## Escherichia coli cspI – Cold shock-like protein CspI

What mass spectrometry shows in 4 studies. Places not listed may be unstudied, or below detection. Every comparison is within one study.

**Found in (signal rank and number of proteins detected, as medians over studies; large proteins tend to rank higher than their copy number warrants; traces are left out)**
- biofilm  #260 of 2400 (1 study)

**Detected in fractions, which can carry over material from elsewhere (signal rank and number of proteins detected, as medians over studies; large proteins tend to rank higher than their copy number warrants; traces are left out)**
- cultured cells, insoluble fraction  #320 of 2100 (1 study)
- cultured cells, soluble fraction  #400 of 2100 (1 study)

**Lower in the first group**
- nanopillar surface NW-850-5 vs smooth titanium control surface, in Escherichia coli K12 cells recovered from titanium discs after 24 h: 2.4× (n=3)
- fur deletion vs wild type, anaerobic growth, in uropathogenic Escherichia coli CFT073 cells grown in MOPS glucose minimal medium: 28× (n=3)
- fur ryhB double deletion vs wild type, anaerobic growth, in uropathogenic Escherichia coli CFT073 cells grown in MOPS glucose minimal medium: 5.5× (n=3)
- aerobic vs anaerobic growth, wild type, in uropathogenic Escherichia coli CFT073 cells grown in MOPS glucose minimal medium: 76× (n=3)